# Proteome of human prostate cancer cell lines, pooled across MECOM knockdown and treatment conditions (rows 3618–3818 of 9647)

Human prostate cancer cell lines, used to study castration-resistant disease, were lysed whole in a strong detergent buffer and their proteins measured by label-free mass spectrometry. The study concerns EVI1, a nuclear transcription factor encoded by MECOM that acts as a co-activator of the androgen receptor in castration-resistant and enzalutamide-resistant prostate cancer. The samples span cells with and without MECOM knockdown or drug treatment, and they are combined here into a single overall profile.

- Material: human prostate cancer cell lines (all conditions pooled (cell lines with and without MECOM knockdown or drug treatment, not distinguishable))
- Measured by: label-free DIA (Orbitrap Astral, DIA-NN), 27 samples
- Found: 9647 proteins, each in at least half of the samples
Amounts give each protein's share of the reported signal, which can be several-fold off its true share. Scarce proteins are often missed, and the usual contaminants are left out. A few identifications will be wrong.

{"rank": 3618, "symbol": "DDX31", "protein_name": "ATP-dependent DNA helicase DDX31", "amount (ppm)": 30, "found_in": "27/27"}
{"rank": 3619, "symbol": "QTRT2", "protein_name": "Queuine tRNA-ribosyltransferase accessory subunit 2", "amount (ppm)": 30, "found_in": "27/27"}
{"rank": 3620, "symbol": "HTATIP2", "protein_name": "Protein HTATIP2", "amount (ppm)": 30, "found_in": "27/27"}
{"rank": 3621, "symbol": "EXOC8", "protein_name": "Exocyst complex component 8", "amount (ppm)": 30, "found_in": "27/27"}
{"rank": 3622, "symbol": "DNAJB4", "protein_name": "DnaJ homolog subfamily B member 4", "amount (ppm)": 30, "found_in": "27/27"}
{"rank": 3623, "symbol": "PKN1", "protein_name": "Serine/threonine-protein kinase N1", "amount (ppm)": 30, "found_in": "27/27"}
{"rank": 3624, "symbol": "INTS12", "protein_name": "Integrator complex subunit 12", "amount (ppm)": 30, "found_in": "27/27"}
{"rank": 3625, "symbol": "C1orf122", "protein_name": "Uncharacterized protein C1orf122", "amount (ppm)": 30, "found_in": "27/27"}
{"rank": 3626, "symbol": "SNAPIN", "protein_name": "SNARE-associated protein Snapin", "amount (ppm)": 30, "found_in": "27/27"}
{"rank": 3627, "symbol": "VPS33A", "protein_name": "Vacuolar protein sorting-associated protein 33A", "amount (ppm)": 30, "found_in": "27/27"}
{"rank": 3628, "symbol": "POP5", "protein_name": "Ribonuclease P/MRP protein subunit POP5", "amount (ppm)": 29, "found_in": "27/27"}
{"rank": 3629, "symbol": "VWA8", "protein_name": "von Willebrand factor A domain-containing protein 8", "amount (ppm)": 29, "found_in": "27/27"}
{"rank": 3630, "symbol": "LGALSL", "protein_name": "Galectin-related protein", "amount (ppm)": 29, "found_in": "27/27"}
{"rank": 3631, "symbol": "SLC25A20", "protein_name": "Mitochondrial carnitine/acylcarnitine carrier protein", "amount (ppm)": 29, "found_in": "27/27"}
{"rank": 3632, "symbol": "ABCC1", "protein_name": "Multidrug resistance-associated protein 1", "amount (ppm)": 29, "found_in": "27/27"}
{"rank": 3633, "symbol": "TMEM230", "protein_name": "Transmembrane protein 230", "amount (ppm)": 29, "found_in": "27/27"}
{"rank": 3634, "symbol": "PUM2", "protein_name": "Pumilio homolog 2", "amount (ppm)": 29, "found_in": "27/27"}
{"rank": 3635, "symbol": "RSL24D1", "protein_name": "Probable ribosome biogenesis protein RLP24", "amount (ppm)": 29, "found_in": "27/27"}
{"rank": 3636, "symbol": "TRAM1", "protein_name": "Translocating chain-associated membrane protein 1", "amount (ppm)": 29, "found_in": "27/27"}
{"rank": 3637, "symbol": "CASP7", "protein_name": "Caspase-7", "amount (ppm)": 29, "found_in": "27/27"}
{"rank": 3638, "symbol": "CDK5RAP2", "protein_name": "CDK5 regulatory subunit-associated protein 2", "amount (ppm)": 29, "found_in": "27/27"}
{"rank": 3639, "symbol": "NMNAT1", "protein_name": "Nicotinamide/nicotinic acid mononucleotide adenylyltransferase 1", "amount (ppm)": 29, "found_in": "27/27"}
{"rank": 3640, "symbol": "IFIT3", "protein_name": "Interferon-induced protein with tetratricopeptide repeats 3", "amount (ppm)": 29, "found_in": "16/27"}
{"rank": 3641, "symbol": "EIF2D", "protein_name": "Eukaryotic translation initiation factor 2D", "amount (ppm)": 29, "found_in": "27/27"}
{"rank": 3642, "symbol": "NCOR2", "protein_name": "Nuclear receptor corepressor 2", "amount (ppm)": 29, "found_in": "27/27"}
{"rank": 3643, "symbol": "POLB", "protein_name": "DNA polymerase beta", "amount (ppm)": 29, "found_in": "22/27"}
{"rank": 3644, "symbol": "FERMT1", "protein_name": "Fermitin family homolog 1", "amount (ppm)": 29, "found_in": "25/27"}
{"rank": 3645, "symbol": "UPF3B", "protein_name": "Regulator of nonsense transcripts 3B", "amount (ppm)": 29, "found_in": "27/27"}
{"rank": 3646, "symbol": "LRATD2", "protein_name": "Protein LRATD2", "amount (ppm)": 29, "found_in": "27/27"}
{"rank": 3647, "symbol": "TELO2", "protein_name": "Telomere length regulation protein TEL2 homolog", "amount (ppm)": 29, "found_in": "27/27"}
{"rank": 3648, "symbol": "YIPF5", "protein_name": "Protein YIPF5", "amount (ppm)": 29, "found_in": "27/27"}
{"rank": 3649, "symbol": "PDCL", "protein_name": "Phosducin-like protein", "amount (ppm)": 29, "found_in": "27/27"}
{"rank": 3650, "symbol": "LTV1", "protein_name": "Protein LTV1 homolog", "amount (ppm)": 29, "found_in": "27/27"}
{"rank": 3651, "symbol": "PDPR", "protein_name": "Pyruvate dehydrogenase phosphatase regulatory subunit, mitochondrial", "amount (ppm)": 29, "found_in": "27/27"}
{"rank": 3652, "symbol": "SMG1", "protein_name": "Serine/threonine-protein kinase SMG1", "amount (ppm)": 29, "found_in": "27/27"}
{"rank": 3653, "symbol": "PPIP5K2", "protein_name": "Inositol hexakisphosphate and diphosphoinositol-pentakisphosphate kinase 2", "amount (ppm)": 29, "found_in": "27/27"}
{"rank": 3654, "symbol": "HS1BP3", "protein_name": "HCLS1-binding protein 3", "amount (ppm)": 29, "found_in": "27/27"}
{"rank": 3655, "symbol": "NKIRAS2", "protein_name": "NF-kappa-B inhibitor-interacting Ras-like protein 2", "amount (ppm)": 29, "found_in": "27/27"}
{"rank": 3656, "symbol": "WDR48", "protein_name": "WD repeat-containing protein 48", "amount (ppm)": 29, "found_in": "27/27"}
{"rank": 3657, "symbol": "MT-CO1", "protein_name": "Cytochrome c oxidase subunit 1", "amount (ppm)": 29, "found_in": "27/27"}
{"rank": 3658, "symbol": "CCDC22", "protein_name": "Coiled-coil domain-containing protein 22", "amount (ppm)": 29, "found_in": "27/27"}
{"rank": 3659, "symbol": "TRIP12", "protein_name": "E3 ubiquitin-protein ligase TRIP12", "amount (ppm)": 29, "found_in": "27/27"}
{"rank": 3660, "symbol": "CCND1", "protein_name": "G1/S-specific cyclin-D1", "amount (ppm)": 29, "found_in": "27/27"}
{"rank": 3661, "symbol": "COX15", "protein_name": "Heme A synthase COX15", "amount (ppm)": 29, "found_in": "27/27"}
{"rank": 3662, "symbol": "GIMAP8", "protein_name": "GTPase IMAP family member 8", "amount (ppm)": 29, "found_in": "27/27"}
{"rank": 3663, "symbol": "OXSM", "protein_name": "3-oxoacyl-[acyl-carrier-protein] synthase, mitochondrial", "amount (ppm)": 29, "found_in": "27/27"}
{"rank": 3664, "symbol": "ABCB7", "protein_name": "Iron-sulfur clusters transporter ABCB7, mitochondrial", "amount (ppm)": 29, "found_in": "27/27"}
{"rank": 3665, "symbol": "MARK2", "protein_name": "Serine/threonine-protein kinase MARK2", "amount (ppm)": 29, "found_in": "27/27"}
{"rank": 3666, "symbol": "PDZD11", "protein_name": "PDZ domain-containing protein 11", "amount (ppm)": 29, "found_in": "27/27"}
{"rank": 3667, "symbol": "RRM2B", "protein_name": "Ribonucleoside-diphosphate reductase subunit M2 B", "amount (ppm)": 29, "found_in": "27/27"}
{"rank": 3668, "symbol": "DHX16", "protein_name": "Pre-mRNA-splicing factor ATP-dependent RNA helicase DHX16", "amount (ppm)": 29, "found_in": "27/27"}
{"rank": 3669, "symbol": "BRAT1", "protein_name": "Integrator complex assembly factor BRAT1", "amount (ppm)": 29, "found_in": "27/27"}
{"rank": 3670, "symbol": "SHC1", "protein_name": "SHC-transforming protein 1", "amount (ppm)": 29, "found_in": "27/27"}
{"rank": 3671, "symbol": "SLC25A17", "protein_name": "Peroxisomal membrane protein PMP34", "amount (ppm)": 29, "found_in": "27/27"}
{"rank": 3672, "symbol": "POU2F1", "protein_name": "POU domain, class 2, transcription factor 1", "amount (ppm)": 29, "found_in": "27/27"}
{"rank": 3673, "symbol": "DMD", "protein_name": "Dystrophin", "amount (ppm)": 29, "found_in": "27/27"}
{"rank": 3674, "symbol": "GLRX", "protein_name": "Glutaredoxin-1", "amount (ppm)": 29, "found_in": "27/27"}
{"rank": 3675, "symbol": "GM2A", "protein_name": "Ganglioside GM2 activator", "amount (ppm)": 29, "found_in": "27/27"}
{"rank": 3676, "symbol": "RNGTT", "protein_name": "mRNA-capping enzyme", "amount (ppm)": 29, "found_in": "27/27"}
{"rank": 3677, "symbol": "VPS45", "protein_name": "Vacuolar protein sorting-associated protein 45", "amount (ppm)": 29, "found_in": "27/27"}
{"rank": 3678, "symbol": "LMAN2L", "protein_name": "VIP36-like protein", "amount (ppm)": 29, "found_in": "27/27"}
{"rank": 3679, "symbol": "LRSAM1", "protein_name": "E3 ubiquitin-protein ligase LRSAM1", "amount (ppm)": 29, "found_in": "27/27"}
{"rank": 3680, "symbol": "DUS3L", "protein_name": "tRNA-dihydrouridine(47) synthase [NAD(P)(+)]-like", "amount (ppm)": 29, "found_in": "27/27"}
{"rank": 3681, "symbol": "PPWD1", "protein_name": "Peptidylprolyl isomerase domain and WD repeat-containing protein 1", "amount (ppm)": 29, "found_in": "27/27"}
{"rank": 3682, "symbol": "HDAC7", "protein_name": "Histone deacetylase 7", "amount (ppm)": 29, "found_in": "27/27"}
{"rank": 3683, "symbol": "ZWILCH", "protein_name": "Protein zwilch homolog", "amount (ppm)": 29, "found_in": "27/27"}
{"rank": 3684, "symbol": "JUND", "protein_name": "Transcription factor JunD", "amount (ppm)": 29, "found_in": "27/27"}
{"rank": 3685, "symbol": "ARFGAP2", "protein_name": "ADP-ribosylation factor GTPase-activating protein 2", "amount (ppm)": 29, "found_in": "27/27"}
{"rank": 3686, "symbol": "GAK", "protein_name": "Cyclin-G-associated kinase", "amount (ppm)": 29, "found_in": "27/27"}
{"rank": 3687, "symbol": "FRK", "protein_name": "Tyrosine-protein kinase FRK", "amount (ppm)": 29, "found_in": "27/27"}
{"rank": 3688, "symbol": "EHMT1", "protein_name": "Histone-lysine N-methyltransferase EHMT1", "amount (ppm)": 29, "found_in": "27/27"}
{"rank": 3689, "symbol": "TDP2", "protein_name": "Tyrosyl-DNA phosphodiesterase 2", "amount (ppm)": 29, "found_in": "27/27"}
{"rank": 3690, "symbol": "ZNF236", "protein_name": "Zinc finger protein 236", "amount (ppm)": 29, "found_in": "27/27"}
{"rank": 3691, "symbol": "BAD", "protein_name": "Bcl2-associated agonist of cell death", "amount (ppm)": 29, "found_in": "27/27"}
{"rank": 3692, "symbol": "GTPBP3", "protein_name": "5-taurinomethyluridine-[tRNA] synthase subunit GTPB3, mitochondrial", "amount (ppm)": 29, "found_in": "27/27"}
{"rank": 3693, "symbol": "PEX3", "protein_name": "Peroxisomal biogenesis factor 3", "amount (ppm)": 29, "found_in": "27/27"}
{"rank": 3694, "symbol": "CORO7", "protein_name": "Coronin-7", "amount (ppm)": 29, "found_in": "27/27"}
{"rank": 3695, "symbol": "NIPBL", "protein_name": "Nipped-B-like protein", "amount (ppm)": 29, "found_in": "27/27"}
{"rank": 3696, "symbol": "FRRS1", "protein_name": "Ferric-chelate reductase 1", "amount (ppm)": 29, "found_in": "27/27"}
{"rank": 3697, "symbol": "OVCA2", "protein_name": "Esterase OVCA2", "amount (ppm)": 29, "found_in": "27/27"}
{"rank": 3698, "symbol": "MPZL1", "protein_name": "Myelin protein zero-like protein 1", "amount (ppm)": 29, "found_in": "27/27"}
{"rank": 3699, "symbol": "ARMC5", "protein_name": "Armadillo repeat-containing protein 5", "amount (ppm)": 29, "found_in": "27/27"}
{"rank": 3700, "symbol": "CHCHD6", "protein_name": "MICOS complex subunit MIC25", "amount (ppm)": 29, "found_in": "27/27"}
{"rank": 3701, "symbol": "TMBIM6", "protein_name": "Bax inhibitor 1", "amount (ppm)": 29, "found_in": "27/27"}
{"rank": 3702, "symbol": "PARG", "protein_name": "Poly(ADP-ribose) glycohydrolase", "amount (ppm)": 29, "found_in": "27/27"}
{"rank": 3703, "symbol": "ELOA", "protein_name": "Elongin-A", "amount (ppm)": 29, "found_in": "27/27"}
{"rank": 3704, "symbol": "HECTD1", "protein_name": "E3 ubiquitin-protein ligase HECTD1", "amount (ppm)": 29, "found_in": "27/27"}
{"rank": 3705, "symbol": "TMEM160", "protein_name": "Transmembrane protein 160", "amount (ppm)": 29, "found_in": "27/27"}
{"rank": 3706, "symbol": "C2CD5", "protein_name": "C2 domain-containing protein 5", "amount (ppm)": 29, "found_in": "27/27"}
{"rank": 3707, "symbol": "KIF15", "protein_name": "Kinesin-like protein KIF15", "amount (ppm)": 29, "found_in": "27/27"}
{"rank": 3708, "symbol": "CCDC90B", "protein_name": "Coiled-coil domain-containing protein 90B, mitochondrial", "amount (ppm)": 29, "found_in": "27/27"}
{"rank": 3709, "symbol": "SH3GLB1", "protein_name": "Endophilin-B1", "amount (ppm)": 29, "found_in": "27/27"}
{"rank": 3710, "symbol": "CDKN2AIP", "protein_name": "CDKN2A-interacting protein", "amount (ppm)": 29, "found_in": "27/27"}
{"rank": 3711, "symbol": "ZC3HC1", "protein_name": "Zinc finger C3HC-type protein 1", "amount (ppm)": 29, "found_in": "27/27"}
{"rank": 3712, "symbol": "CSNK1E", "protein_name": "Casein kinase I isoform epsilon", "amount (ppm)": 29, "found_in": "27/27"}
{"rank": 3713, "symbol": "GPALPP1", "protein_name": "GPALPP motifs-containing protein 1", "amount (ppm)": 29, "found_in": "27/27"}
{"rank": 3714, "symbol": "MED10", "protein_name": "Mediator of RNA polymerase II transcription subunit 10", "amount (ppm)": 29, "found_in": "27/27"}
{"rank": 3715, "symbol": "TUBGCP4", "protein_name": "Gamma-tubulin complex component 4", "amount (ppm)": 29, "found_in": "27/27"}
{"rank": 3716, "symbol": "CASK", "protein_name": "Peripheral plasma membrane protein CASK", "amount (ppm)": 29, "found_in": "27/27"}
{"rank": 3717, "symbol": "CENPC", "protein_name": "Centromere protein C", "amount (ppm)": 29, "found_in": "27/27"}
{"rank": 3718, "symbol": "OSBPL11", "protein_name": "Oxysterol-binding protein-related protein 11", "amount (ppm)": 29, "found_in": "27/27"}
{"rank": 3719, "symbol": "TOMM7", "protein_name": "Mitochondrial import receptor subunit TOM7 homolog", "amount (ppm)": 29, "found_in": "27/27"}
{"rank": 3720, "symbol": "AKT2", "protein_name": "RAC-beta serine/threonine-protein kinase", "amount (ppm)": 28, "found_in": "27/27"}
{"rank": 3721, "symbol": "GATB", "protein_name": "Glutamyl-tRNA(Gln) amidotransferase subunit B, mitochondrial", "amount (ppm)": 28, "found_in": "27/27"}
{"rank": 3722, "symbol": "TRAPPC5", "protein_name": "Trafficking protein particle complex subunit 5", "amount (ppm)": 28, "found_in": "27/27"}
{"rank": 3723, "symbol": "UBE2E1", "protein_name": "Ubiquitin-conjugating enzyme E2 E1", "amount (ppm)": 28, "found_in": "27/27"}
{"rank": 3724, "symbol": "CUX1", "protein_name": "Homeobox protein cut-like 1", "amount (ppm)": 28, "found_in": "27/27"}
{"rank": 3725, "symbol": "PALS2", "protein_name": "Protein PALS2", "amount (ppm)": 28, "found_in": "27/27"}
{"rank": 3726, "symbol": "DCAF6", "protein_name": "DDB1- and CUL4-associated factor 6", "amount (ppm)": 28, "found_in": "27/27"}
{"rank": 3727, "symbol": "PAIP2", "protein_name": "Polyadenylate-binding protein-interacting protein 2", "amount (ppm)": 28, "found_in": "27/27"}
{"rank": 3728, "symbol": "WDR55", "protein_name": "WD repeat-containing protein 55", "amount (ppm)": 28, "found_in": "27/27"}
{"rank": 3729, "symbol": "UBE2C", "protein_name": "Ubiquitin-conjugating enzyme E2 C", "amount (ppm)": 28, "found_in": "27/27"}
{"rank": 3730, "symbol": "INTS13", "protein_name": "Integrator complex subunit 13", "amount (ppm)": 28, "found_in": "27/27"}
{"rank": 3731, "symbol": "AMFR", "protein_name": "E3 ubiquitin-protein ligase AMFR", "amount (ppm)": 28, "found_in": "27/27"}
{"rank": 3732, "symbol": "IFT25", "protein_name": "Intraflagellar transport protein 25 homolog", "amount (ppm)": 28, "found_in": "27/27"}
{"rank": 3733, "symbol": "PMS2", "protein_name": "Mismatch repair endonuclease PMS2", "amount (ppm)": 28, "found_in": "27/27"}
{"rank": 3734, "symbol": "S100P", "protein_name": "Protein S100-P", "amount (ppm)": 28, "found_in": "21/27"}
{"rank": 3735, "symbol": "ORC2", "protein_name": "Origin recognition complex subunit 2", "amount (ppm)": 28, "found_in": "27/27"}
{"rank": 3736, "symbol": "SDR39U1", "protein_name": "Epimerase family protein SDR39U1", "amount (ppm)": 28, "found_in": "27/27"}
{"rank": 3737, "symbol": "ATP2B4", "protein_name": "Plasma membrane calcium-transporting ATPase 4", "amount (ppm)": 28, "found_in": "27/27"}
{"rank": 3738, "symbol": "POM121", "protein_name": "Nuclear envelope pore membrane protein POM 121", "amount (ppm)": 28, "found_in": "27/27"}
{"rank": 3739, "symbol": "MAFG", "protein_name": "Transcription factor MafG", "amount (ppm)": 28, "found_in": "27/27"}
{"rank": 3740, "symbol": "POP4", "protein_name": "Ribonuclease P protein subunit p29", "amount (ppm)": 28, "found_in": "27/27"}
{"rank": 3741, "symbol": "FBXO7", "protein_name": "F-box only protein 7", "amount (ppm)": 28, "found_in": "27/27"}
{"rank": 3742, "symbol": "IRF3", "protein_name": "Interferon regulatory factor 3", "amount (ppm)": 28, "found_in": "27/27"}
{"rank": 3743, "symbol": "TMEM126B", "protein_name": "Complex I assembly factor TMEM126B, mitochondrial", "amount (ppm)": 28, "found_in": "27/27"}
{"rank": 3744, "symbol": "YAF2", "protein_name": "YY1-associated factor 2", "amount (ppm)": 28, "found_in": "27/27"}
{"rank": 3745, "symbol": "GOLIM4", "protein_name": "Golgi integral membrane protein 4", "amount (ppm)": 28, "found_in": "27/27"}
{"rank": 3746, "symbol": "NFKBIA", "protein_name": "NF-kappa-B inhibitor alpha", "amount (ppm)": 28, "found_in": "27/27"}
{"rank": 3747, "symbol": "DHX37", "protein_name": "Probable ATP-dependent RNA helicase DHX37", "amount (ppm)": 28, "found_in": "27/27"}
{"rank": 3748, "symbol": "HEMK2", "protein_name": "Methyltransferase HEMK2", "amount (ppm)": 28, "found_in": "27/27"}
{"rank": 3749, "symbol": "PTCD1", "protein_name": "Pentatricopeptide repeat-containing protein 1, mitochondrial", "amount (ppm)": 28, "found_in": "27/27"}
{"rank": 3750, "symbol": "NFIC", "protein_name": "Nuclear factor 1 C-type", "amount (ppm)": 28, "found_in": "27/27"}
{"rank": 3751, "symbol": "UPF2", "protein_name": "Regulator of nonsense transcripts 2", "amount (ppm)": 28, "found_in": "27/27"}
{"rank": 3752, "symbol": "H2BC1", "protein_name": "Histone H2B type 1-A", "amount (ppm)": 28, "found_in": "27/27"}
{"rank": 3753, "symbol": "SIX4", "protein_name": "Homeobox protein SIX4", "amount (ppm)": 28, "found_in": "27/27"}
{"rank": 3754, "symbol": "PXN", "protein_name": "Paxillin", "amount (ppm)": 28, "found_in": "27/27"}
{"rank": 3755, "symbol": "STX8", "protein_name": "Syntaxin-8", "amount (ppm)": 28, "found_in": "27/27"}
{"rank": 3756, "symbol": "NECTIN2", "protein_name": "Nectin-2", "amount (ppm)": 28, "found_in": "27/27"}
{"rank": 3757, "symbol": "RWDD1", "protein_name": "RWD domain-containing protein 1", "amount (ppm)": 28, "found_in": "27/27"}
{"rank": 3758, "symbol": "FAAH", "protein_name": "Fatty-acid amide hydrolase 1", "amount (ppm)": 28, "found_in": "27/27"}
{"rank": 3759, "symbol": "CCDC59", "protein_name": "Thyroid transcription factor 1-associated protein 26", "amount (ppm)": 28, "found_in": "27/27"}
{"rank": 3760, "symbol": "KIF21A", "protein_name": "Kinesin-like protein KIF21A", "amount (ppm)": 28, "found_in": "27/27"}
{"rank": 3761, "symbol": "GRIPAP1", "protein_name": "GRIP1-associated protein 1", "amount (ppm)": 28, "found_in": "27/27"}
{"rank": 3762, "symbol": "GEMIN2", "protein_name": "Gem-associated protein 2", "amount (ppm)": 28, "found_in": "27/27"}
{"rank": 3763, "symbol": "STRN4", "protein_name": "Striatin-4", "amount (ppm)": 28, "found_in": "27/27"}
{"rank": 3764, "symbol": "TXNL4A", "protein_name": "Thioredoxin-like protein 4A", "amount (ppm)": 28, "found_in": "27/27"}
{"rank": 3765, "symbol": "WASHC5", "protein_name": "WASH complex subunit 5", "amount (ppm)": 28, "found_in": "27/27"}
{"rank": 3766, "symbol": "ORC5", "protein_name": "Origin recognition complex subunit 5", "amount (ppm)": 28, "found_in": "27/27"}
{"rank": 3767, "symbol": "PCCB", "protein_name": "Propionyl-CoA carboxylase beta chain, mitochondrial", "amount (ppm)": 28, "found_in": "27/27"}
{"rank": 3768, "symbol": "SPINT2", "protein_name": "Kunitz-type protease inhibitor 2", "amount (ppm)": 28, "found_in": "27/27"}
{"rank": 3769, "symbol": "SIRT5", "protein_name": "NAD-dependent protein deacylase sirtuin-5, mitochondrial", "amount (ppm)": 28, "found_in": "27/27"}
{"rank": 3770, "symbol": "CNOT7", "protein_name": "CCR4-NOT transcription complex subunit 7", "amount (ppm)": 28, "found_in": "27/27"}
{"rank": 3771, "symbol": "MRE11", "protein_name": "Double-strand break repair protein MRE11", "amount (ppm)": 28, "found_in": "27/27"}
{"rank": 3772, "symbol": "AUP1", "protein_name": "Lipid droplet-regulating VLDL assembly factor AUP1", "amount (ppm)": 28, "found_in": "27/27"}
{"rank": 3773, "symbol": "ZNF24", "protein_name": "Zinc finger protein 24", "amount (ppm)": 28, "found_in": "27/27"}
{"rank": 3774, "symbol": "IVNS1ABP", "protein_name": "Influenza virus NS1A-binding protein", "amount (ppm)": 28, "found_in": "27/27"}
{"rank": 3775, "symbol": "SEC11C", "protein_name": "Signal peptidase complex catalytic subunit SEC11C", "amount (ppm)": 28, "found_in": "27/27"}
{"rank": 3776, "symbol": "TEAD1", "protein_name": "Transcriptional enhancer factor TEF-1", "amount (ppm)": 28, "found_in": "27/27"}
{"rank": 3777, "symbol": "SLX9", "protein_name": "Ribosome biogenesis protein SLX9 homolog", "amount (ppm)": 28, "found_in": "27/27"}
{"rank": 3778, "symbol": "MED24", "protein_name": "Mediator of RNA polymerase II transcription subunit 24", "amount (ppm)": 28, "found_in": "27/27"}
{"rank": 3779, "symbol": "ABR", "protein_name": "Active breakpoint cluster region-related protein", "amount (ppm)": 28, "found_in": "27/27"}
{"rank": 3780, "symbol": "HDGFL3", "protein_name": "Hepatoma-derived growth factor-related protein 3", "amount (ppm)": 28, "found_in": "27/27"}
{"rank": 3781, "symbol": "PHRF1", "protein_name": "PHD and RING finger domain-containing protein 1", "amount (ppm)": 28, "found_in": "27/27"}
{"rank": 3782, "symbol": "ACOT8", "protein_name": "Acyl-coenzyme A thioesterase 8", "amount (ppm)": 28, "found_in": "27/27"}
{"rank": 3783, "symbol": "LIMS1", "protein_name": "LIM and senescent cell antigen-like-containing domain protein 1", "amount (ppm)": 28, "found_in": "27/27"}
{"rank": 3784, "symbol": "NBAS", "protein_name": "NBAS subunit of NRZ tethering complex", "amount (ppm)": 28, "found_in": "27/27"}
{"rank": 3785, "symbol": "SH3BP1", "protein_name": "SH3 domain-binding protein 1", "amount (ppm)": 28, "found_in": "27/27"}
{"rank": 3786, "symbol": "CANT1", "protein_name": "Soluble calcium-activated nucleotidase 1", "amount (ppm)": 28, "found_in": "27/27"}
{"rank": 3787, "symbol": "VAV3", "protein_name": "Guanine nucleotide exchange factor VAV3", "amount (ppm)": 28, "found_in": "25/27"}
{"rank": 3788, "symbol": "GNL3L", "protein_name": "Guanine nucleotide-binding protein-like 3-like protein", "amount (ppm)": 28, "found_in": "27/27"}
{"rank": 3789, "symbol": "CARD19", "protein_name": "Caspase recruitment domain-containing protein 19", "amount (ppm)": 28, "found_in": "27/27"}
{"rank": 3790, "symbol": "MMGT1", "protein_name": "ER membrane protein complex subunit 5", "amount (ppm)": 28, "found_in": "27/27"}
{"rank": 3791, "symbol": "H1-6", "protein_name": "Histone H1t", "amount (ppm)": 28, "found_in": "26/27"}
{"rank": 3792, "symbol": "C11orf68", "protein_name": "UPF0696 protein C11orf68", "amount (ppm)": 28, "found_in": "27/27"}
{"rank": 3793, "symbol": "TOR1AIP2", "protein_name": "Torsin-1A-interacting protein 2", "amount (ppm)": 28, "found_in": "27/27"}
{"rank": 3794, "symbol": "PRC1", "protein_name": "Protein regulator of cytokinesis 1", "amount (ppm)": 28, "found_in": "27/27"}
{"rank": 3795, "symbol": "RBFOX2", "protein_name": "RNA binding protein fox-1 homolog 2", "amount (ppm)": 28, "found_in": "27/27"}
{"rank": 3796, "symbol": "FNBP4", "protein_name": "Formin-binding protein 4", "amount (ppm)": 28, "found_in": "27/27"}
{"rank": 3797, "symbol": "CRYM", "protein_name": "Ketimine reductase mu-crystallin", "amount (ppm)": 28, "found_in": "27/27"}
{"rank": 3798, "symbol": "NEMP1", "protein_name": "Nuclear envelope integral membrane protein 1", "amount (ppm)": 28, "found_in": "27/27"}
{"rank": 3799, "symbol": "NDUFB7", "protein_name": "NADH dehydrogenase [ubiquinone] 1 beta subcomplex subunit 7", "amount (ppm)": 27, "found_in": "27/27"}
{"rank": 3800, "symbol": "CLYBL", "protein_name": "Citramalyl-CoA lyase, mitochondrial", "amount (ppm)": 27, "found_in": "27/27"}
{"rank": 3801, "symbol": "CEP131", "protein_name": "Centrosomal protein of 131 kDa", "amount (ppm)": 27, "found_in": "27/27"}
{"rank": 3802, "symbol": "RIOX1", "protein_name": "Ribosomal oxygenase 1", "amount (ppm)": 27, "found_in": "22/27"}
{"rank": 3803, "symbol": "COMMD3", "protein_name": "COMM domain-containing protein 3", "amount (ppm)": 27, "found_in": "27/27"}
{"rank": 3804, "symbol": "ITSN2", "protein_name": "Intersectin-2", "amount (ppm)": 27, "found_in": "27/27"}
{"rank": 3805, "symbol": "MPRIP", "protein_name": "Myosin phosphatase Rho-interacting protein", "amount (ppm)": 27, "found_in": "27/27"}
{"rank": 3806, "symbol": "FAM193A", "protein_name": "Protein FAM193A", "amount (ppm)": 27, "found_in": "27/27"}
{"rank": 3807, "symbol": "GPATCH11", "protein_name": "G patch domain-containing protein 11", "amount (ppm)": 27, "found_in": "27/27"}
{"rank": 3808, "symbol": "USF2", "protein_name": "Upstream stimulatory factor 2", "amount (ppm)": 27, "found_in": "27/27"}
{"rank": 3809, "symbol": "WNK1", "protein_name": "Serine/threonine-protein kinase WNK1", "amount (ppm)": 27, "found_in": "27/27"}
{"rank": 3810, "symbol": "FBXL15", "protein_name": "F-box/LRR-repeat protein 15", "amount (ppm)": 27, "found_in": "27/27"}
{"rank": 3811, "symbol": "PCID2", "protein_name": "PCI domain-containing protein 2", "amount (ppm)": 27, "found_in": "27/27"}
{"rank": 3812, "symbol": "NOPCHAP1", "protein_name": "NOP protein chaperone 1", "amount (ppm)": 27, "found_in": "27/27"}
{"rank": 3813, "symbol": "CORO2A", "protein_name": "Coronin-2A", "amount (ppm)": 27, "found_in": "27/27"}
{"rank": 3814, "symbol": "MAP2K6", "protein_name": "Dual specificity mitogen-activated protein kinase kinase 6", "amount (ppm)": 27, "found_in": "27/27"}
{"rank": 3815, "symbol": "NUSAP1", "protein_name": "Nucleolar and spindle-associated protein 1", "amount (ppm)": 27, "found_in": "27/27"}
{"rank": 3816, "symbol": "SLC25A15", "protein_name": "Mitochondrial ornithine transporter 1", "amount (ppm)": 27, "found_in": "27/27"}
{"rank": 3817, "symbol": "WASHC4", "protein_name": "WASH complex subunit 4", "amount (ppm)": 27, "found_in": "27/27"}
{"rank": 3818, "symbol": "CCNB1", "protein_name": "G2/mitotic-specific cyclin-B1", "amount (ppm)": 27, "found_in": "27/27"}